## Proteome of autophagy-deficient atg7 Arabidopsis thaliana plants under carbon-replete control conditions (1 to 304 of 4866)

Whole Arabidopsis thaliana plants carrying a knockout of ATG7 were grown with a normal carbon supply. ATG7 is the E1-like enzyme that activates ATG8 and ATG12 for conjugation, so atg7 mutants cannot form autophagosomes and serve as a standard autophagy-deficient control. Proteins were extracted from whole plants and quantified label-free from precursor ion intensities.

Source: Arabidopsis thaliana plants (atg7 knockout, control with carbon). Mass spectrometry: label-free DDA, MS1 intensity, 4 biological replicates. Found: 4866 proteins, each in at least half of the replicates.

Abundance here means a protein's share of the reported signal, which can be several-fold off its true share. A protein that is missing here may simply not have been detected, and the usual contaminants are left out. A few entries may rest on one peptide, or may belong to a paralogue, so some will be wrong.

| Rank | Gene | Protein id | Protein | Abundance (%) |
| --- | --- | --- | --- | --- |
| 1 | rbcL | O03042 | Ribulose bisphosphate carboxylase large chain | 7.6 |
| 2 | RBCS-1A | P10795 | Ribulose bisphosphate carboxylase small subunit 1A, chloroplastic | 4.3 |
| 3 | MS1 | O50008 | 5-methyltetrahydropteroyltriglutamate--homocysteine methyltransferase 1 | 2.3 |
| 4 | GAPC1 | P25858 | Glyceraldehyde-3-phosphate dehydrogenase GAPC1, cytosolic | 2.2 |
| 5 | At1g07940 | AT1G07940 | Elongation factor 1-alpha | 1 |
| 6 | SAHH1 | O23255 | Adenosylhomocysteinase 1 | 0.91 |
| 7 | LOS1 | Q9ASR1 | Elongation factor 2 | 0.9 |
| 8 | RCA | P10896 | Ribulose bisphosphate carboxylase/oxygenase activase, chloroplastic | 0.71 |
| 9 | MDH1 | P93819 | Malate dehydrogenase 1, cytoplasmic | 0.68 |
| 10 | HSP70-1 | P22953 | Heat shock 70 kDa protein 1 | 0.67 |
| 11 | SPP2 | Q9SJ66 | Probable sucrose-phosphatase 2 | 0.66 |
| 12 | CAT3 | Q42547 | Catalase-3 | 0.65 |
| 13 | TKL-1 | Q8RWV0 | Transketolase-1, chloroplastic | 0.65 |
| 14 | RBCS-3B | P10798 | Ribulose bisphosphate carboxylase small subunit 3B, chloroplastic | 0.61 |
| 15 | FBA8 | Q9LF98 | Fructose-bisphosphate aldolase 8, cytosolic | 0.6 |
| 16 | GLU1 | Q9ZNZ7 | Ferredoxin-dependent glutamate synthase 1, chloroplastic/mitochondrial | 0.58 |
| 17 | CTIMC | P48491 | Triosephosphate isomerase, cytosolic | 0.55 |
| 18 | HSP90-2 | P55737 | Heat shock protein 90-2 | 0.55 |
| 19 | CPN60A1 | P21238 | Chaperonin 60 subunit alpha 1, chloroplastic | 0.54 |
| 20 | ENO2 | P25696 | Bifunctional enolase 2/transcriptional activator | 0.51 |
| 21 | PGK1 | Q9LD57 | Phosphoglycerate kinase 1, chloroplastic | 0.49 |
| 22 | GLT1 | Q9LV03 | Glutamate synthase 1 [NADH], chloroplastic | 0.48 |
| 23 | CICDH | Q9SRZ6 | Cytosolic isocitrate dehydrogenase [NADP] | 0.48 |
| 24 | METK4 | Q9LUT2 | S-adenosylmethionine synthase 4 | 0.45 |
| 25 | APX1 | Q05431 | L-ascorbate peroxidase 1, cytosolic | 0.44 |
| 26 | CPN60B2 | Q9LJE4 | Chaperonin 60 subunit beta 2, chloroplastic | 0.44 |
| 27 | FBA6 | Q9SJQ9 | Fructose-bisphosphate aldolase 6, cytosolic | 0.43 |
| 28 | GRF1 | P42643 | 14-3-3-like protein GF14 chi | 0.43 |
| 29 | FBA2 | Q944G9 | Fructose-bisphosphate aldolase 2, chloroplastic | 0.4 |
| 30 | GAPA1 | P25856 | Glyceraldehyde-3-phosphate dehydrogenase GAPA1, chloroplastic | 0.4 |
| 31 | AT5G62700.1 | AT5G62700.1 | tubulin beta chain 3 | 0.38 |
| 32 | GSTF9 | O80852 | Glutathione S-transferase F9 | 0.38 |
| 33 | PPC1 | Q9MAH0 | Phosphoenolpyruvate carboxylase 1 | 0.37 |
| 34 | CAT2 | P25819 | Catalase-2 | 0.37 |
| 35 | GAPB | P25857 | Glyceraldehyde-3-phosphate dehydrogenase GAPB, chloroplastic | 0.36 |
| 36 | ACT7 | P53492 | Actin-7 | 0.34 |
| 37 | GSTF2 | P46422 | Glutathione S-transferase F2 | 0.34 |
| 38 | ARP1 | P17094 | Large ribosomal subunit protein uL3z | 0.34 |
| 39 | PGK3 | Q9SAJ4 | Phosphoglycerate kinase 3, cytosolic | 0.33 |
| 40 | TRX3 | Q42403 | Thioredoxin H3 | 0.33 |
| 41 | GLN2 | Q43127 | Glutamine synthetase, chloroplastic/mitochondrial | 0.32 |
| 42 | AT5G19770.1 | AT5G19770.1 | tubulin alpha-3 | 0.3 |
| 43 | CPN20 | O65282 | 20 kDa chaperonin, chloroplastic | 0.3 |
| 44 | CLPC1 | Q9FI56 | Chaperone protein ClpC1, chloroplastic | 0.29 |
| 45 | RPS4B | P49204 | Small ribosomal subunit protein eS4y | 0.28 |
| 46 | NSP1 | Q9SDM9 | Thiohydroximate-O-sulfate sulfur/sulfate-lyase (nitrile-forming) NSP1 | 0.28 |
| 47 | TUFA | P17745 | Elongation factor Tu, chloroplastic | 0.28 |
| 48 | BCA2 | P42737 | Beta carbonic anhydrase 2, chloroplastic | 0.28 |
| 49 | FSD1 | P21276 | Superoxide dismutase [Fe] 1, chloroplastic | 0.28 |
| 50 | At3g58610 | Q05758 | Ketol-acid reductoisomerase, chloroplastic | 0.27 |
| 51 | GSTF10 | P42761 | Glutathione S-transferase F10 | 0.27 |
| 52 | At5g08680 | Q9C5A9 | ATP synthase subunit beta-3, mitochondrial | 0.27 |
| 53 | ADK1 | Q9SF85 | Adenosine kinase 1 | 0.27 |
| 54 | RPL4A | Q9SF40 | Large ribosomal subunit protein uL4z | 0.27 |
| 55 | MDAR5 | P92947 | Monodehydroascorbate reductase, chloroplastic/mitochondrial | 0.26 |
| 56 | RPL7AB | Q9LZH9 | Large ribosomal subunit protein eL8y | 0.26 |
| 57 | SHM4 | O23254 | Serine hydroxymethyltransferase 4 | 0.26 |
| 58 | RPSaA | Q08682 | Small ribosomal subunit protein uS2z | 0.25 |
| 59 | At4g23670 | AT4G23670 | Bet v I/Major latex protein domain-containing protein | 0.25 |
| 60 | RACK1A | O24456 | Small ribosomal subunit protein RACK1z | 0.25 |
| 61 | RPL9B | P49209 | Large ribosomal subunit protein uL6z/uL6y | 0.24 |
| 62 | AAC1 | P31167 | ADP,ATP carrier protein 1, mitochondrial | 0.24 |
| 63 | ANN1 | Q9SYT0 | Annexin D1 | 0.24 |
| 64 | HSP70-6 | Q9STW6 | Heat shock 70 kDa protein 6, chloroplastic | 0.24 |
| 65 | PGM1 | O04499 | 2,3-bisphosphoglycerate-independent phosphoglycerate mutase 1 | 0.23 |
| 66 | ACO1 | Q42560 | Aconitate hydratase 1 | 0.23 |
| 67 | RPS18A | P34788 | Small ribosomal subunit protein uS13z/uS13y/uS13x | 0.23 |
| 68 | EIF4A1 | P41376 | Eukaryotic initiation factor 4A-1 | 0.23 |
| 69 | UGP2 | Q9M9P3 | UTP--glucose-1-phosphate uridylyltransferase 2 | 0.22 |
| 70 | CDC48A | P54609 | Cell division control protein 48 homolog A | 0.22 |
| 71 | RPS9B | Q9LXG1 | Small ribosomal subunit protein uS4z | 0.22 |
| 72 | RPS2C | P49688 | Small ribosomal subunit protein uS5x | 0.22 |
| 73 | RPL7C | P60039 | Large ribosomal subunit protein uL30x | 0.22 |
| 74 | AAE3 | Q9SMT7 | Oxalate--CoA ligase | 0.21 |
| 75 | RPS8A | Q93VG5 | Small ribosomal subunit protein eS8z | 0.21 |
| 76 | RPS3B | Q9M339 | Small ribosomal subunit protein uS3y | 0.21 |
| 77 | ASP2 | P46645 | Aspartate aminotransferase, cytoplasmic isozyme 1 | 0.21 |
| 78 | GLO2 | Q9LRS0 | Glycolate oxidase 2 | 0.21 |
| 79 | MS2 | Q9SRV5 | 5-methyltetrahydropteroyltriglutamate--homocysteine methyltransferase 2 | 0.21 |
| 80 | PBP1 | O04314 | PYK10-binding protein 1 | 0.2 |
| 81 | NDK1 | P39207 | Nucleoside diphosphate kinase 1 | 0.2 |
| 82 | RPL18AB | P51418 | Large ribosomal subunit protein eL20y | 0.2 |
| 83 | atpB | P19366 | ATP synthase subunit beta, chloroplastic | 0.2 |
| 84 | CYP20-3 | P34791 | Peptidyl-prolyl cis-trans isomerase CYP20-3, chloroplastic | 0.2 |
| 85 | TGG1 | P37702 | Myrosinase 1 | 0.2 |
| 86 | RPS27AB | P59232 | Ubiquitin-ribosomal protein eS31y fusion protein | 0.2 |
| 87 | CHC1 | Q0WNJ6 | Clathrin heavy chain 1 | 0.2 |
| 88 | OASA1 | P47998 | Cysteine synthase 1 | 0.19 |
| 89 | CYP18-4 | Q42406 | Peptidyl-prolyl cis-trans isomerase CYP18-4 | 0.19 |
| 90 | GGAT1 | Q9LR30 | Glutamate--glyoxylate aminotransferase 1 | 0.19 |
| 91 | MDAR1 | Q9LFA3 | Monodehydroascorbate reductase 1, peroxisomal | 0.19 |
| 92 | HSP90-5 | Q9SIF2 | Heat shock protein 90-5, chloroplastic | 0.19 |
| 93 | RGP2 | Q9LFW1 | UDP-arabinopyranose mutase 2 | 0.18 |
| 94 | GSTU20 | Q8L7C9 | Glutathione S-transferase U20 | 0.18 |
| 95 | PPC2 | Q5GM68 | Phosphoenolpyruvate carboxylase 2 | 0.18 |
| 96 | RPL8A | P46286 | Large ribosomal subunit protein uL2z | 0.18 |
| 97 | RPL12A | P36210 | Large ribosomal subunit protein bL12cz | 0.18 |
| 98 | MLP328 | Q9ZVF3 | MLP-like protein 328 | 0.18 |
| 99 | LAP1 | P30184 | Leucine aminopeptidase 1 | 0.18 |
| 100 | At1g57720 | Q9FVT2 | Probable elongation factor 1-gamma 2 | 0.18 |
| 101 | RPL11A | P42795 | Large ribosomal subunit protein uL5z | 0.18 |
| 102 | BAS1 | Q96291 | 2-Cys peroxiredoxin BAS1, chloroplastic | 0.18 |
| 103 | RPL23A | P49690 | Large ribosomal subunit protein uL14x/uL14z/uL14y | 0.18 |
| 104 | NIR1 | Q39161 | Ferredoxin--nitrite reductase, chloroplastic | 0.18 |
| 105 | RPL15A | O23515 | Large ribosomal subunit protein eL15z | 0.17 |
| 106 | VHA-A | O23654 | V-type proton ATPase catalytic subunit A | 0.17 |
| 107 | RPL14B | Q9T043 | Large ribosomal subunit protein eL14y | 0.17 |
| 108 | HSP70-14 | Q9S7C0 | Heat shock 70 kDa protein 14 | 0.17 |
| 109 | RPL5A | Q8LBI1 | Large ribosomal subunit protein uL18z | 0.17 |
| 110 | RPS13A | P59223 | Small ribosomal subunit protein uS15z | 0.16 |
| 111 | RPP2B | Q9SLF7 | Large ribosomal subunit protein P2y | 0.16 |
| 112 | RPS3AA | Q9CAV0 | Small ribosomal subunit protein eS1z | 0.16 |
| 113 | ASP5 | P46248 | Aspartate aminotransferase, chloroplastic | 0.16 |
| 114 | NAI2 | Q9LSB4 | TSA1-like protein | 0.16 |
| 115 | RPL6C | Q9C9C5 | Large ribosomal subunit protein eL6x | 0.16 |
| 116 | RPL13B | P41127 | Large ribosomal subunit protein eL13z | 0.16 |
| 117 | RPS6B | P51430 | Small ribosomal subunit protein eS6y | 0.16 |
| 118 | DHAR1 | Q9FWR4 | Glutathione S-transferase DHAR1, mitochondrial | 0.15 |
| 119 | RPS16A | Q9SK22 | Small ribosomal subunit protein uS9z | 0.15 |
| 120 | RPS5B | P51427 | Small ribosomal subunit protein uS7y | 0.15 |
| 121 | atpA | P56757 | ATP synthase subunit alpha, chloroplastic | 0.15 |
| 122 | RAN1 | P41916 | GTP-binding nuclear protein Ran-1 | 0.15 |
| 123 | At1g32060 | P25697 | Phosphoribulokinase, chloroplastic | 0.15 |
| 124 | CPN60 | P29197 | Chaperonin CPN60, mitochondrial | 0.15 |
| 125 | At1g53240 | Q9ZP06 | Malate dehydrogenase 1, mitochondrial | 0.15 |
| 126 | NIT1 | P32961 | Nitrilase 1 | 0.15 |
| 127 | METK3 | Q9SJL8 | S-adenosylmethionine synthase 3 | 0.15 |
| 128 | ACT8 | Q96293 | Actin-8 | 0.15 |
| 129 | RPL18C | Q940B0 | Large ribosomal subunit protein eL18x | 0.15 |
| 130 | GLDP1 | Q94B78 | Glycine dehydrogenase (decarboxylating) 1, mitochondrial | 0.15 |
| 131 | NADP-ME2 | Q9LYG3 | NADP-dependent malic enzyme 2 | 0.14 |
| 132 | AT5G13420.1 | AT5G13420.1 | Glc-hypersensitive mutant 2, transaldolase 2 | 0.14 |
| 133 | PDIL1-1 | Q9XI01 | Protein disulfide isomerase-like 1-1 | 0.14 |
| 134 | PGD2 | Q9FWA3 | 6-phosphogluconate dehydrogenase, decarboxylating 2 | 0.14 |
| 135 | At1g23190 | O49299 | Probable phosphoglucomutase, cytoplasmic 1 | 0.14 |
| 136 | At3g47520 | Q9SN86 | Malate dehydrogenase, chloroplastic | 0.14 |
| 137 | MTHFR1 | Q9SE60 | Methylenetetrahydrofolate reductase (NADH) 1 | 0.14 |
| 138 | PLDALPHA1 | Q38882 | Phospholipase D alpha 1 | 0.14 |
| 139 | ASN2 | Q9LV77 | Asparagine synthetase [glutamine-hydrolyzing] 2 | 0.13 |
| 140 | RPP0B | Q42112 | Large ribosomal subunit protein uL10y | 0.13 |
| 141 | ADH2 | Q96533 | Alcohol dehydrogenase class-3 | 0.13 |
| 142 | TCTP1 | P31265 | Translationally-controlled tumor protein 1 | 0.13 |
| 143 | RPL27C | P51419 | Large ribosomal subunit protein eL27x | 0.13 |
| 144 | CYSC1 | Q9S757 | Bifunctional L-3-cyanoalanine synthase/cysteine synthase C1, mitochondrial | 0.13 |
| 145 | GSTF8 | Q96266 | Glutathione S-transferase F8, chloroplastic | 0.13 |
| 146 | SIR | Q9LZ66 | Assimilatory sulfite reductase (ferredoxin), chloroplastic | 0.13 |
| 147 | At1g30230 | P48006 | Elongation factor 1-delta 1 | 0.12 |
| 148 | At3g55800 | P46283 | Sedoheptulose-1,7-bisphosphatase, chloroplastic | 0.12 |
| 149 | At1g04820 | AT1G04820 | TORTIFOLIA 2, tubulin alpha-4 chain | 0.12 |
| 150 | RPS15AA | P42798 | Small ribosomal subunit protein uS8z/uS8w | 0.12 |
| 151 | RPL13AB | Q9LRX8 | Large ribosomal subunit protein uL13y | 0.12 |
| 152 | RBG7 | Q03250 | Glycine-rich RNA-binding protein 7 | 0.12 |
| 153 | PSBO1 | P23321 | Oxygen-evolving enhancer protein 1-1, chloroplastic | 0.12 |
| 154 | GSTU19 | Q9ZRW8 | Glutathione S-transferase U19 | 0.12 |
| 155 | At2g31390 | Q9SID0 | Probable fructokinase-1 | 0.12 |
| 156 | RPL10C | Q93W22 | Large ribosomal subunit protein uL16x | 0.12 |
| 157 | MLP423 | Q93VR4 | MLP-like protein 423 | 0.12 |
| 158 | RHM1 | Q9SYM5 | Trifunctional UDP-glucose 4,6-dehydratase/UDP-4-keto-6-deoxy-D-glucose 3,5-epimerase/UDP-4-keto-L-rhamnose-reductase RHM1 | 0.12 |
| 159 | HEMC | Q43316 | Porphobilinogen deaminase, chloroplastic | 0.12 |
| 160 | RPL27AB | Q9LR33 | Large ribosomal subunit protein uL15y | 0.12 |
| 161 | GLN1-2 | Q8LCE1 | Glutamine synthetase cytosolic isozyme 1-2 | 0.12 |
| 162 | At2g07698 | AT2G07698 | ATP synthase subunit alpha, mitochondrial | 0.11 |
| 163 | BIP2 | Q39043 | Heat shock 70 kDa protein BIP2 | 0.11 |
| 164 | LOX2 | P38418 | Lipoxygenase 2, chloroplastic | 0.11 |
| 165 | CYP19-1 | Q38900 | Peptidyl-prolyl cis-trans isomerase CYP19-1 | 0.11 |
| 166 | CHLI1 | P16127 | Magnesium-chelatase subunit ChlI-1, chloroplastic | 0.11 |
| 167 | MLP34 | Q9SSK7 | MLP-like protein 34 | 0.11 |
| 168 | CORI3 | Q9SUR6 | Cystine lyase CORI3 | 0.11 |
| 169 | PGDH1 | O49485 | D-3-phosphoglycerate dehydrogenase 1, chloroplastic | 0.11 |
| 170 | RPS7C | Q8LD03 | Small ribosomal subunit protein eS7x | 0.11 |
| 171 | GAPC2 | Q9FX54 | Glyceraldehyde-3-phosphate dehydrogenase GAPC2, cytosolic | 0.11 |
| 172 | RPI3 | Q9S726 | Probable ribose-5-phosphate isomerase 3, chloroplastic | 0.11 |
| 173 | PRXIIE | Q949U7 | Peroxiredoxin-2E, chloroplastic | 0.11 |
| 174 | IIL1 | Q94AR8 | 3-isopropylmalate dehydratase large subunit, chloroplastic | 0.11 |
| 175 | GDCST | O65396 | Aminomethyltransferase, mitochondrial | 0.11 |
| 176 | At3g52990 | AT3G52990 | Pyruvate kinase | 0.11 |
| 177 | GSA2 | Q42522 | Glutamate-1-semialdehyde 2,1-aminomutase 2, chloroplastic | 0.1 |
| 178 | CARB | Q42601 | Carbamoyl phosphate synthase arginine-specific large chain, chloroplastic | 0.1 |
| 179 | PSBQ1 | Q9XFT3 | Oxygen-evolving enhancer protein 3-1, chloroplastic | 0.1 |
| 180 | DJ1A | Q9FPF0 | Protein DJ-1 homolog A | 0.1 |
| 181 | RPL22B | Q9M9W1 | Large ribosomal subunit protein eL22z | 0.1 |
| 182 | ACO2 | Q41931 | 1-aminocyclopropane-1-carboxylate oxidase 2 | 0.1 |
| 183 | HSP90-7 | Q9STX5 | Endoplasmin homolog | 0.1 |
| 184 | MDAR2 | Q93WJ8 | Monodehydroascorbate reductase 2 | 0.1 |
| 185 | RPS12C | Q9SKZ3 | Small ribosomal subunit protein eS12y | 0.1 |
| 186 | PETs | Q9SZD6 | Polyprotein of EF-Ts, chloroplastic | 0.1 |
| 187 | TPP2 | F4JVN6 | Tripeptidyl-peptidase 2 | 0.1 |
| 188 | CP31A | Q04836 | 31 kDa ribonucleoprotein, chloroplastic | 0.099 |
| 189 | RPS19A | Q9SGA6 | Small ribosomal subunit protein eS19z | 0.099 |
| 190 | RPS20B | Q9STY6 | Small ribosomal subunit protein uS10y | 0.099 |
| 191 | OASB | P47999 | Cysteine synthase, chloroplastic/chromoplastic | 0.099 |
| 192 | ADH1 | P06525 | Alcohol dehydrogenase class-P | 0.099 |
| 193 | RPL10AA | Q8VZB9 | Large ribosomal subunit protein uL1z | 0.099 |
| 194 | At2g20420 | O82662 | Succinate--CoA ligase [ADP-forming] subunit beta, mitochondrial | 0.099 |
| 195 | OMT1 | Q9FK25 | Flavone 3'-O-methyltransferase 1 | 0.099 |
| 196 | RPL17A | Q93VI3 | Large ribosomal subunit protein uL22z | 0.098 |
| 197 | HOL1 | Q0WP12 | Thiocyanate methyltransferase 1 | 0.098 |
| 198 | RPS17B | Q9SJ36 | Small ribosomal subunit protein eS17y | 0.097 |
| 199 | CPEFG | Q9SI75 | Elongation factor G, chloroplastic | 0.097 |
| 200 | GRF10 | P48347 | 14-3-3-like protein GF14 epsilon | 0.097 |
| 201 | FBA3 | Q9ZU52 | Fructose-bisphosphate aldolase 3, chloroplastic | 0.096 |
| 202 | GDH2 | Q38946 | Glutamate dehydrogenase 2 | 0.095 |
| 203 | GLO1 | Q9LRR9 | Glycolate oxidase 1 | 0.094 |
| 204 | PSBQ2 | Q41932 | Oxygen-evolving enhancer protein 3-2, chloroplastic | 0.094 |
| 205 | At4g23680 | AT4G23680 | Bet v I/Major latex protein domain-containing protein | 0.094 |
| 206 | RPL32A | P49211 | Large ribosomal subunit protein eL32z | 0.094 |
| 207 | RBCS-1B | P10796 | Ribulose bisphosphate carboxylase small subunit 1B, chloroplastic | 0.093 |
| 208 | RPS14A | Q9SIH0 | Small ribosomal subunit protein uS11z | 0.093 |
| 209 | PSBP1 | Q42029 | Oxygen-evolving enhancer protein 2-1, chloroplastic | 0.093 |
| 210 | RPL23AA | Q8LD46 | Large ribosomal subunit protein uL23z | 0.093 |
| 211 | PGD1 | Q9SH69 | 6-phosphogluconate dehydrogenase, decarboxylating 1, chloroplastic | 0.093 |
| 212 | At4g10320 | F4JLM5 | Isoleucine--tRNA ligase, cytoplasmic | 0.092 |
| 213 | THFS | Q9SPK5 | Formate--tetrahydrofolate ligase | 0.092 |
| 214 | At2g21390 | Q9SJT9 | Coatomer subunit alpha-2 | 0.092 |
| 215 | ASP1 | P46643 | Aspartate aminotransferase, mitochondrial | 0.092 |
| 216 | APM1 | Q8VZH2 | Aminopeptidase M1 | 0.092 |
| 217 | VHA-B3 | Q8W4E2 | V-type proton ATPase subunit B3 | 0.091 |
| 218 | At5g19510 | Q9SCX3 | Elongation factor 1-beta 2 | 0.091 |
| 219 | CRT1 | O04151 | Calreticulin-1 | 0.091 |
| 220 | At1g09310 | AT1G09310 | SVB-like | 0.091 |
| 221 | HPR | Q9C9W5 | Glycerate dehydrogenase HPR, peroxisomal | 0.091 |
| 222 | MPA1 | Q8H0S9 | Puromycin-sensitive aminopeptidase | 0.09 |
| 223 | GRF3 | P42644 | 14-3-3-like protein GF14 psi | 0.089 |
| 224 | FDH1 | Q9S7E4 | Formate dehydrogenase, chloroplastic/mitochondrial | 0.089 |
| 225 | YchF1 | Q9SA73 | Obg-like ATPase 1 | 0.088 |
| 226 | RPS25E | Q9T029 | Small ribosomal subunit protein eS25w | 0.088 |
| 227 | RPS11A | P16181 | Small ribosomal subunit protein uS17z | 0.088 |
| 228 | UBA1 | P93028 | Ubiquitin-activating enzyme E1 1 | 0.087 |
| 229 | ALAAT1 | F4I7I0 | Alanine aminotransferase 1, mitochondrial | 0.087 |
| 230 | At5g53850 | Q9FN41 | Probable bifunctional methylthioribulose-1-phosphate dehydratase/enolase-phosphatase E1 | 0.087 |
| 231 | TSN2 | Q9FLT0 | Ribonuclease TUDOR 2 | 0.087 |
| 232 | CAC2 | O04983 | Biotin carboxylase, chloroplastic | 0.086 |
| 233 | GLX1 | O65398 | Lactoylglutathione lyase GLX1 | 0.086 |
| 234 | CYP18-3 | P34790 | Peptidyl-prolyl cis-trans isomerase CYP18-3 | 0.086 |
| 235 | LPD1 | Q9M5K3 | Dihydrolipoyl dehydrogenase 1, mitochondrial | 0.085 |
| 236 | PREP1 | Q9LJL3 | Presequence protease 1, chloroplastic/mitochondrial | 0.083 |
| 237 | PPA6 | Q9LXC9 | Soluble inorganic pyrophosphatase 6, chloroplastic | 0.083 |
| 238 | At1g29880 | O23627 | Glycine--tRNA ligase, mitochondrial 1 | 0.082 |
| 239 | APA1 | O65390 | Aspartic proteinase A1 | 0.082 |
| 240 | THI1 | Q38814 | Thiamine thiazole synthase, chloroplastic | 0.082 |
| 241 | SHM1 | Q9SZJ5 | Serine hydroxymethyltransferase 1, mitochondrial | 0.081 |
| 242 | PFP-ALPHA1 | Q9SYP2 | Pyrophosphate--fructose 6-phosphate 1-phosphotransferase subunit alpha 1 | 0.081 |
| 243 | At3g12390 | Q9LHG9 | Nascent polypeptide-associated complex subunit alpha-like protein 1 | 0.08 |
| 244 | GSTF7 | Q9SRY5 | Glutathione S-transferase F7 | 0.08 |
| 245 | GRF6 | P48349 | 14-3-3-like protein G-BOX factor 14 lambda | 0.079 |
| 246 | RPL21A | Q43291 | Large ribosomal subunit protein eL21z/eL21y | 0.079 |
| 247 | ACO3 | Q9SIB9 | Aconitate hydratase 3, mitochondrial | 0.078 |
| 248 | P23-1 | Q8L7U4 | Co-chaperone protein p23-1 | 0.077 |
| 249 | RH3 | Q8L7S8 | DEAD-box ATP-dependent RNA helicase 3, chloroplastic | 0.077 |
| 250 | RPL6A | Q9FZ76 | Large ribosomal subunit protein eL6z | 0.077 |
| 251 | HSP70-3 | O65719 | Heat shock 70 kDa protein 3 | 0.077 |
| 252 | CCaP1 | Q9SXE9 | Cytosolic calcium-binding protein 1 | 0.076 |
| 253 | RPL30C | Q9LSA3 | Large ribosomal subunit protein eL30x | 0.076 |
| 254 | GSH1 | P46309 | Glutamate--cysteine ligase, chloroplastic | 0.075 |
| 255 | GSL-OH | Q9SKK4 | Probable 2-oxoacid dependent dioxygenase | 0.075 |
| 256 | NDPK3 | O49203 | Nucleoside diphosphate kinase III, chloroplastic/mitochondrial | 0.075 |
| 257 | IMDH1 | Q9FMT1 | 3-isopropylmalate dehydrogenase 1, chloroplastic | 0.075 |
| 258 | DAP | Q93ZN9 | LL-diaminopimelate aminotransferase, chloroplastic | 0.075 |
| 259 | BCA1 | P27140 | Beta carbonic anhydrase 1, chloroplastic | 0.075 |
| 260 | COR47 | P31168 | Dehydrin COR47 | 0.075 |
| 261 | PKP1 | Q9LIK0 | Plastidial pyruvate kinase 1, chloroplastic | 0.074 |
| 262 | RPS26C | Q9LYK9 | Small ribosomal subunit protein eS26x | 0.074 |
| 263 | PSAT1 | Q96255 | Phosphoserine aminotransferase 1, chloroplastic | 0.074 |
| 264 | AT1G10630.2 | AT1G10630.2 | ADP-ribosylation factor A1F | 0.074 |
| 265 | CCT4 | Q9LV21 | T-complex protein 1 subunit delta | 0.074 |
| 266 | CCT3 | Q84WV1 | T-complex protein 1 subunit gamma | 0.073 |
| 267 | AXS1 | Q9ZUY6 | UDP-D-apiose/UDP-D-xylose synthase 1 | 0.073 |
| 268 | ACLB-2 | Q9FGX1 | ATP-citrate synthase beta chain protein 2 | 0.073 |
| 269 | TIG | Q8S9L5 | Trigger factor-like protein TIG, Chloroplastic | 0.072 |
| 270 | UGD3 | Q9LF33 | UDP-glucose 6-dehydrogenase 3 | 0.072 |
| 271 | At1g09620 | F4I116 | Leucine--tRNA ligase, cytoplasmic | 0.071 |
| 272 | PRXIIB | Q9XEX2 | Peroxiredoxin-2B | 0.071 |
| 273 | NTR2 | Q39242 | Thioredoxin reductase 2 | 0.07 |
| 274 | RPL26A | P51414 | Large ribosomal subunit protein uL24z | 0.07 |
| 275 | At5g28840 | Q93VR3 | GDP-mannose 3,5-epimerase | 0.07 |
| 276 | DJ1F | Q9M1G8 | DJ-1 protein homolog F | 0.069 |
| 277 | FBA1 | Q9SJU4 | Fructose-bisphosphate aldolase 1, chloroplastic | 0.069 |
| 278 | PCAP1 | Q96262 | Plasma membrane-associated cation-binding protein 1 | 0.069 |
| 279 | RPN3A | Q9LNU4 | 26S proteasome non-ATPase regulatory subunit 3 homolog A | 0.068 |
| 280 | APS1 | Q9LIK9 | ATP sulfurylase 1, chloroplastic | 0.068 |
| 281 | EBP1 | Q96327 | ERBB-3 BINDING PROTEIN 1 | 0.068 |
| 282 | RPS1 | Q93VC7 | Small ribosomal subunit protein bS1c | 0.068 |
| 283 | UXS3 | Q9FIE8 | UDP-glucuronic acid decarboxylase 3 | 0.068 |
| 284 | OOP | Q94AM1 | Organellar oligopeptidase A, chloroplastic/mitochondrial | 0.067 |
| 285 | CCT8 | Q94K05 | T-complex protein 1 subunit theta | 0.067 |
| 286 | At4g34450 | Q0WW26 | Coatomer subunit gamma | 0.067 |
| 287 | At2g32240 | AT2G32240 | PAMP-INDUCED COILED COIL | 0.067 |
| 288 | CFBP1 | P25851 | Fructose-1,6-bisphosphatase 1, chloroplastic | 0.067 |
| 289 | At1g80480 | AT1G80480 | plastid transcriptionally active 17 | 0.067 |
| 290 | GAD1 | Q42521 | Glutamate decarboxylase 1 | 0.066 |
| 291 | RPN5A | Q9FIB6 | 26S proteasome non-ATPase regulatory subunit 12 homolog A | 0.066 |
| 292 | At5g11200 | AT5G11200 | homolog of human UAP56 b | 0.065 |
| 293 | SBP2 | Q93WN0 | Selenium-binding protein 2 | 0.065 |
| 294 | ML3 | Q9FF98 | MD-2-related lipid-recognition protein 3 | 0.065 |
| 295 | PDH2 | Q38799 | Pyruvate dehydrogenase E1 component subunit beta-1, mitochondrial | 0.065 |
| 296 | ALDH11A3 | Q1WIQ6 | NADP-dependent glyceraldehyde-3-phosphate dehydrogenase | 0.064 |
| 297 | RPN1A | Q9SIV2 | 26S proteasome non-ATPase regulatory subunit 2 homolog A | 0.064 |
| 298 | RPL1 | Q9LY66 | Large ribosomal subunit protein uL1c | 0.064 |
| 299 | FOLD2 | Q9LHH7 | Bifunctional protein FolD 2 | 0.064 |
| 300 | PKP2 | Q9FLW9 | Plastidial pyruvate kinase 2 | 0.064 |
| 301 | CSY4 | P20115 | Citrate synthase 4, mitochondrial | 0.064 |
| 302 | RPL34B | Q9FE65 | Large ribosomal subunit protein eL34y | 0.063 |
| 303 | RPL4D | P49691 | Large ribosomal subunit protein uL4y | 0.063 |
| 304 | RPL5 | O04603 | Large ribosomal subunit protein uL5c | 0.063 |

The Rubisco large and small subunits head the list, followed by methionine synthase, cytosolic GAPDH, elongation factors and Rubisco activase, the usual profile of photosynthetic plant tissue. Calvin cycle, glycolytic, chaperone and antioxidant enzymes such as catalase and ascorbate peroxidase fill most of the top ranks.